## Hist1h2ab – Histone H2A type 1, Mus musculus

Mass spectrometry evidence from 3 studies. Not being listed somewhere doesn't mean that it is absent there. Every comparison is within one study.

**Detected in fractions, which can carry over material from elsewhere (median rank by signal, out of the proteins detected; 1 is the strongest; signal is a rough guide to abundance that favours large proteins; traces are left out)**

- forebrain excitatory neurons, nucleus [#17 of 2100 (1 study)]
- embryonic stem cells, nucleus [#67 of 6700 (1 study)]
- pancreatic ductal adenocarcinoma cells, integrin adhesion complexes [#110 of 420 (1 study)]